Tripartite motif-containing protein 54 (Trim54), Rattus norvegicus

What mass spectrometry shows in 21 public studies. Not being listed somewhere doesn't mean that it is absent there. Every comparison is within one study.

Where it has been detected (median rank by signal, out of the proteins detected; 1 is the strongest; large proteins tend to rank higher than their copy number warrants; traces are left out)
  heart ventricle	rank 740 of 2100 (1 study)
  left atrium	rank 1200 of 5600 (1 study)
  heart	rank 1100 of 4400 (7 studies, 910 to 2800)
  right atrium	rank 1300 of 5700 (1 study)
  plantaris muscle	rank 680 of 1100 (1 study)
  right ventricle	rank 1600 of 5300 (1 study)
  left ventricle	rank 1600 of 5400 (1 study)
  skeletal muscle	rank 1200 of 2600 (2 studies, 1100 to 1300)
  heart left ventricle	rank 1700 of 3300 (4 studies, 1000 to 1800)
  cardiomyocytes	rank 2000 of 4000 (3 studies, 1100 to 2700)
  primitive heart tube	rank 3100 of 7100 (1 study)

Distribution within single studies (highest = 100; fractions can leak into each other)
  skeletal muscle 100

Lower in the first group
  Tbx18 transduction vs GFP transduction, in neonatal rat ventricular myocytes in culture: 2.2x (n=5)

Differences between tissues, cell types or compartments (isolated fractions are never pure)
  cardiac fibroblasts vs cardiomyocytes, in Rattus norvegicus: quantified only in cardiomyocytes (n=3)
  skeletal muscle vs heart, in Rattus norvegicus: 2.2x higher (n=8, technical repeats)